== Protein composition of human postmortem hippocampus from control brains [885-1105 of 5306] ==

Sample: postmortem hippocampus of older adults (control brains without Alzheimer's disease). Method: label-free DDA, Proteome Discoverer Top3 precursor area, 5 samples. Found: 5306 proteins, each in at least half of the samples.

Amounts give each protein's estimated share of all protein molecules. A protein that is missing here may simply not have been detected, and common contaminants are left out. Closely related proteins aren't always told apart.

Gene,Protein,Share (ppm)
TECR,Very-long-chain enoyl-CoA reductase,170
ITSN2,Intersectin-2,170
RPL14,Large ribosomal subunit protein eL14,170
EHD3,EH domain-containing protein 3,170
RAB35,Ras-related protein Rab-35,170
ACAT2,"Acetyl-CoA acetyltransferase, cytosolic",170
ENPP6,Glycerophosphocholine cholinephosphodiesterase ENPP6,170
CAMKV,CaM kinase-like vesicle-associated protein,170
ALDH1A1,Aldehyde dehydrogenase 1A1,170
ACAA1,"3-ketoacyl-CoA thiolase, peroxisomal",170
NUMA1,Nuclear mitotic apparatus protein 1,170
GLOD4,Glyoxalase domain-containing protein 4,170
DNAJB14,DnaJ homolog subfamily B member 14,170
SORD,Sorbitol dehydrogenase,170
SNTB1,Beta-1-syntrophin,170
CDH13,Cadherin-13,170
EIF3C,Eukaryotic translation initiation factor 3 subunit C,170
FECH,"Ferrochelatase, mitochondrial",170
MAP1S,Microtubule-associated protein 1S,170
PLPPR4,Phospholipid phosphatase-related protein type 4,170
PPP1CB,Serine/threonine-protein phosphatase PP1-beta catalytic subunit,170
PRRT3,Proline-rich transmembrane protein 3,170
SLC25A25,Mitochondrial adenyl nucleotide antiporter SLC25A25,170
NUDT16,U8 snoRNA-decapping enzyme,170
SND1,Staphylococcal nuclease domain-containing protein 1,170
GRIA3,Glutamate receptor 3,170
FN1,Fibronectin,170
PLCD1,"1-phosphatidylinositol 4,5-bisphosphate phosphodiesterase delta-1",170
ADO,2-aminoethanethiol dioxygenase,170
AJM1,Apical junction component 1 homolog,170
ST13,Hsc70-interacting protein,170
H2AX,Histone H2AX,170
PMVK,Phosphomevalonate kinase,170
UBXN4,UBX domain-containing protein 4,170
OGA,Protein O-GlcNAcase,170
SAR1A,Small COPII coat GTPase SAR1A,170
RACK1,Small ribosomal subunit protein RACK1,170
PDIA6,Protein disulfide-isomerase A6,160
PAFAH1B3,Platelet-activating factor acetylhydrolase IB subunit alpha1,160
XPO1,Exportin-1,160
DECR1,"2,4-dienoyl-CoA reductase [(3E)-enoyl-CoA-producing], mitochondrial",160
GJA1,Gap junction alpha-1 protein,160
PRKCE,Protein kinase C epsilon type,160
SLC25A46,Mitochondrial outer membrane protein SLC25A46,160
ATP9A,Probable phospholipid-transporting ATPase IIA,160
HGS,Hepatocyte growth factor-regulated tyrosine kinase substrate,160
PIP4K2B,Phosphatidylinositol 5-phosphate 4-kinase type-2 beta,160
GCLC,Glutamate--cysteine ligase catalytic subunit,160
PFN1,Profilin-1,160
STUM,Protein stum homolog,160
PLPP3,Phospholipid phosphatase 3,160
H2AC21,Histone H2A type 2-B,160
SNTB2,Beta-2-syntrophin,160
TOMM34,Mitochondrial import receptor subunit TOM34,160
STXBP5,Syntaxin-binding protein 5,160
ARHGAP1,Rho GTPase-activating protein 1,160
EVL,Ena/VASP-like protein,160
ACACA,Acetyl-CoA carboxylase 1,160
SDHB,"Succinate dehydrogenase [ubiquinone] iron-sulfur subunit, mitochondrial",160
BAIAP2,BAR/IMD domain-containing adapter protein 2,160
CISD1,CDGSH iron-sulfur domain-containing protein 1,160
UBXN6,UBX domain-containing protein 6,160
PPT1,Palmitoyl-protein thioesterase 1,160
PANK4,4'-phosphopantetheine phosphatase,160
CACYBP,Calcyclin-binding protein,160
FKBP2,Peptidyl-prolyl cis-trans isomerase FKBP2,160
TXNL1,Thioredoxin-like protein 1,160
CYRIA,CYFIP-related Rac1 interactor A,160
HNRNPA3,Heterogeneous nuclear ribonucleoprotein A3,160
PSMA3,Proteasome subunit alpha type-3,160
SNX12,Sorting nexin-12,160
ARHGAP35,Rho GTPase-activating protein 35,160
ZZEF1,Zinc finger ZZ-type and EF-hand domain-containing protein 1,160
ACAN,Aggrecan core protein,160
PSMB2,Proteasome subunit beta type-2,160
TFAM,"Transcription factor A, mitochondrial",160
AFDN,Afadin,160
SLK,STE20-like serine/threonine-protein kinase,160
CCDC6,Coiled-coil domain-containing protein 6,160
RPL6,Large ribosomal subunit protein eL6,160
RPS27,Small ribosomal subunit protein eS27,160
EXOC3,Exocyst complex component 3,160
IPO7,Importin-7,160
AP2B1,AP-2 complex subunit beta,160
PNMA8B,Paraneoplastic antigen-like protein 8B,150
PRAF2,PRA1 family protein 2,150
PSMD11,26S proteasome non-ATPase regulatory subunit 11,150
ME2,"NAD-dependent malic enzyme, mitochondrial",150
MPC1,Mitochondrial pyruvate carrier 1,150
NAP1L4,Nucleosome assembly protein 1-like 4,150
TTC7B,Tetratricopeptide repeat protein 7B,150
MCCC1,"Methylcrotonoyl-CoA carboxylase subunit alpha, mitochondrial",150
DDX39B,Spliceosome RNA helicase DDX39B,150
ADH5,Alcohol dehydrogenase class-3,150
SH3GL1,Endophilin-A2,150
ARFGAP2,ADP-ribosylation factor GTPase-activating protein 2,150
AHCY,Adenosylhomocysteinase,150
TXNRD1,"Thioredoxin reductase 1, cytoplasmic",150
RPL34,Large ribosomal subunit protein eL34,150
SLC25A23,Mitochondrial adenyl nucleotide antiporter SLC25A23,150
DDTL,D-dopachrome decarboxylase-like protein,150
TST,Thiosulfate sulfurtransferase,150
DSTN,Destrin,150
GPX4,Phospholipid hydroperoxide glutathione peroxidase GPX4,150
CIT,Citron Rho-interacting kinase,150
HNRNPA1,Heterogeneous nuclear ribonucleoprotein A1,150
LAMA5,Laminin subunit alpha-5,150
STUB1,E3 ubiquitin-protein ligase CHIP,150
TRIM28,Transcription intermediary factor 1-beta,150
ABHD12,Lysophosphatidylserine lipase ABHD12,150
OPLAH,5-oxoprolinase,150
TAGLN2,Transgelin-2,150
ANK3,Ankyrin-3,150
PSMC1,26S proteasome regulatory subunit 4,150
NCEH1,Neutral cholesterol ester hydrolase 1,150
ACTC1,"Actin, alpha cardiac muscle 1",150
THOP1,Thimet oligopeptidase,150
VPS18,Vacuolar protein sorting-associated protein 18 homolog,150
GRIN2B,"Glutamate receptor ionotropic, NMDA 2B",150
ARL6IP1,ADP-ribosylation factor-like protein 6-interacting protein 1,150
ACADVL,"Very long-chain specific acyl-CoA dehydrogenase, mitochondrial",150
TMCC1,Transmembrane and coiled-coil domains protein 1,150
SHMT2,"Serine hydroxymethyltransferase, mitochondrial",150
DOCK7,Dedicator of cytokinesis protein 7,150
PTGES2,Prostaglandin E synthase 2,150
ANKFY1,Rabankyrin-5,150
PFAS,Phosphoribosylformylglycinamidine synthase,150
MCCC2,"Methylcrotonoyl-CoA carboxylase beta chain, mitochondrial",150
ARVCF,Splicing regulator ARVCF,150
MAG,Myelin-associated glycoprotein,150
ITPR1,"Inositol 1,4,5-trisphosphate-gated calcium channel ITPR1",150
CA2,Carbonic anhydrase 2,150
GSR,"Glutathione reductase, mitochondrial",150
RPS5,Small ribosomal subunit protein uS7,150
GNB5,Guanine nucleotide-binding protein subunit beta-5,150
LARP1,La-related protein 1,150
ASAH1,Acid ceramidase,150
NTRK2,BDNF/NT-3 growth factors receptor,150
UBE2V2,Ubiquitin-conjugating enzyme E2 variant 2,150
STXBP5L,Syntaxin-binding protein 5-like,150
INF2,Inverted formin-2,150
GAPVD1,GTPase-activating protein and VPS9 domain-containing protein 1,150
KCTD16,BTB/POZ domain-containing protein KCTD16,150
HNRNPH3,Heterogeneous nuclear ribonucleoprotein H3,150
PSMB9,Proteasome subunit beta type-9,140
SLC2A3,"Solute carrier family 2, facilitated glucose transporter member 3",140
DYNC1I1,Cytoplasmic dynein 1 intermediate chain 1,140
PLCD3,"1-phosphatidylinositol 4,5-bisphosphate phosphodiesterase delta-3",140
RPL27,Large ribosomal subunit protein eL27,140
FABP7,"Fatty acid-binding protein, brain",140
ACAA2,"3-ketoacyl-CoA thiolase, mitochondrial",140
ANXA4,Annexin A4,140
ABLIM1,Actin-binding LIM protein 1,140
GALK1,Galactokinase,140
TRIM2,Tripartite motif-containing protein 2,140
CCDC91,Coiled-coil domain-containing protein 91,140
PREB,Guanine nucleotide-exchange factor SEC12,140
OPALIN,Opalin,140
LAP3,Cytosol aminopeptidase,140
ZC2HC1A,Zinc finger C2HC domain-containing protein 1A,140
TOM1,Target of Myb1 membrane trafficking protein,140
PLPBP,Pyridoxal phosphate homeostasis protein,140
MTCH1,Mitochondrial carrier homolog 1,140
POLB,DNA polymerase beta,140
ADAP1,Arf-GAP with dual PH domain-containing protein 1,140
SHISA6,Protein shisa-6,140
CDH2,Cadherin-2,140
SNX4,Sorting nexin-4,140
PLEKHB1,Pleckstrin homology domain-containing family B member 1,140
ITGB4,Integrin beta-4,140
SCG2,Secretogranin-2,140
KHSRP,Far upstream element-binding protein 2,140
CCDC177,Coiled-coil domain-containing protein 177,140
HP1BP3,Heterochromatin protein 1-binding protein 3,140
MPC2,Mitochondrial pyruvate carrier 2,140
CUL2,Cullin-2,140
ACSS1,"Acetyl-coenzyme A synthetase 2-like, mitochondrial",140
VAT1,Synaptic vesicle membrane protein VAT-1 homolog,140
ALCAM,CD166 antigen,140
RAB21,Ras-related protein Rab-21,140
AMER2,APC membrane recruitment protein 2,140
GNA11,Guanine nucleotide-binding protein subunit alpha-11,140
FSD1,Fibronectin type III and SPRY domain-containing protein 1,140
A2M,Alpha-2-macroglobulin,140
ILF3,Interleukin enhancer-binding factor 3,140
CAPS,Calcyphosin,140
PREPL,Prolyl endopeptidase-like,140
FLNB,Filamin-B,140
TPM3,Tropomyosin alpha-3 chain,140
MACROH2A1,Core histone macro-H2A.1,140
RPL36,Large ribosomal subunit protein eL36,140
TOMM20,Mitochondrial import receptor subunit TOM20 homolog,140
GATM,"Glycine amidinotransferase, mitochondrial",140
WIPF3,WAS/WASL-interacting protein family member 3,140
GNAI2,Guanine nucleotide-binding protein G(i) subunit alpha-2,140
AQP1,Aquaporin-1,140
HSPB8,Heat shock protein beta-8,140
DNPH1,5-hydroxymethyl-dUMP N-hydrolase,140
PTPRA,Receptor-type tyrosine-protein phosphatase alpha,140
GABBR2,Gamma-aminobutyric acid type B receptor subunit 2,140
BRSK1,Serine/threonine-protein kinase BRSK1,140
GDE1,Glycerophosphodiester phosphodiesterase 1,140
DAAM2,Disheveled-associated activator of morphogenesis 2,140
PKP4,Plakophilin-4,140
MPP2,MAGUK p55 subfamily member 2,140
STK32C,Serine/threonine-protein kinase 32C,140
PSMD13,26S proteasome non-ATPase regulatory subunit 13,140
EXOC5,Exocyst complex component 5,140
NFS1,Cysteine desulfurase,140
RAB5C,Ras-related protein Rab-5C,140
CPE,Carboxypeptidase E,130
PPP2R2A,Serine/threonine-protein phosphatase 2A 55 kDa regulatory subunit B alpha isoform,130
DLG1,Disks large homolog 1,130
PGAM5,"Serine/threonine-protein phosphatase PGAM5, mitochondrial",130
CACNG8,Voltage-dependent calcium channel gamma-8 subunit,130
ATP1B2,Sodium/potassium-transporting ATPase subunit beta-2,130
MT-ND4,NADH-ubiquinone oxidoreductase chain 4,130
NDRG1,Protein NDRG1,130
GABARAPL1,Gamma-aminobutyric acid receptor-associated protein-like 1,130
SHFL,Shiftless antiviral inhibitor of ribosomal frameshifting protein,130
RPS8,Small ribosomal subunit protein eS8,130